Rattus norvegicus Cul4b (Cullin-4B)

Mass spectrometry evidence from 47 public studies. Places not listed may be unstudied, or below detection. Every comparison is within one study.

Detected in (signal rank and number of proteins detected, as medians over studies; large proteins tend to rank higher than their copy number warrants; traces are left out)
  heart primordium: #560 of 7200 (1 study)
  neurointermediate lobe of pituitary: #860 of 7400 (2 studies, 680 to 1000)
  R28 cells: #740 of 4200 (1 study)
  primitive heart tube: #980 of 7100 (1 study)
  NR8383 cells: #990 of 6000 (1 study)
  INS-1E cells: #1100 of 6300 (2 studies, 970 to 1300)
  Sertoli cells: #1000 of 4400 (1 study)
  spermatids: #1200 of 4200 (1 study)
  cerebellum molecular layer: #1400 of 5100 (1 study)
  ovary: #990 of 2300 (1 study)
  spermatocytes: #1400 of 4300 (1 study)
  cerebellar white matter: #1500 of 4900 (1 study)
  spinal cord: #1800 of 6700 (2 studies, 53 to 3600)
  INS-1 cells: #1600 of 5000 (1 study)
  hippocampus: #1800 of 5600 (5 studies, 670 to 3200)
  brain: #1900 of 6100 (2 studies, 1200 to 2500)
  thymus: #1500 of 3800 (1 study)
  astrocytes: #1500 of 3700 (1 study)
  frontal cortex: #1900 of 5800 (2 studies, 1100 to 2700)
  nucleus accumbens: #2100 of 5900 (2 studies)
  cortical neurons: #1900 of 4700 (1 study)
  cultured neuronal cells: #2300 of 6300 (1 study)
  PC12 cells: #1800 of 3700 (2 studies, 1700 to 2000)
  medial prefrontal cortex: #2000 of 4500 (1 study)
  medial amygdala: #2200 of 4500 (1 study)
  prostate: #2000 of 3900 (1 study)
  cardiomyocytes: #2500 of 5500 (1 study)
  liver: #2400 of 4600 (3 studies, 1700 to 3300)
  neocortex: #2100 of 3300 (1 study)
  oligodendrocyte precursor cells: #2200 of 3400 (1 study)
  RCS cells: #2200 of 3400 (1 study)
  kidney: #3500 of 7600 (2 studies, 2700 to 4300)
  heart: #3100 of 5500 (2 studies, 3000 to 3100)
  cerebral cortex: #2600 of 3900 (1 study)
  trigeminal ganglion: #3100 of 4800 (1 study)
  right atrium: #3400 of 5700 (1 study)
  left atrium: #3600 of 5600 (1 study)
  testis: #3700 of 5600 (1 study)
  kidney tubules: #3900 of 5900 (1 study)
  glomerulus: #4000 of 6200 (1 study)
  bone marrow mesenchymal stromal cells: #4400 of 7300 (1 study)

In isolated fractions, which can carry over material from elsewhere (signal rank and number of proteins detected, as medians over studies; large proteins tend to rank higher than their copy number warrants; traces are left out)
  INS-1E cells, cytoplasm: #830 of 6800 (1 study)
  L6 myoblasts, membranes: #1200 of 6200 (1 study)
  INS-1E cells, nucleus: #1400 of 9300 (1 study)
  frontal cortex, synaptosomes: #1600 of 6700 (1 study)

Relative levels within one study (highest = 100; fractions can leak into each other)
  fractions of INS-1E cells: cytoplasm 100, nucleus 52, whole 43, membranes 8

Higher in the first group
  angiotumoroid (tumor cells plus microvascular fragments) vs microvascular fragment spheroid [angiotumoroids of primary rat breast tumor cells co-cultured with adipose-derived microvascular fragments in low-attachment culture vs spheroids of rat adipose-derived microvascular fragments grown in low-attachment culture]: 1.6× (n=4)

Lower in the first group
  3 days of differentiation vs undifferentiated myoblasts [membrane-enriched fraction of rat L6 myoblast cell line differentiated into myotubes]: 1.4× (n=3)
  7-day myotubes vs undifferentiated myoblasts [membrane-enriched fraction of rat L6 myoblast cell line differentiated into myotubes]: 1.4× (n=3)

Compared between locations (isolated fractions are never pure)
  cytoplasm vs total lysate [Rattus norvegicus INS-1E cells]: 1.7× higher (n=3)
  membrane fraction vs total lysate [Rattus norvegicus INS-1E cells]: 6.3× lower (n=3)
  right atrium vs right ventricle [heart tissue of rats]: 3.2× higher (n=3)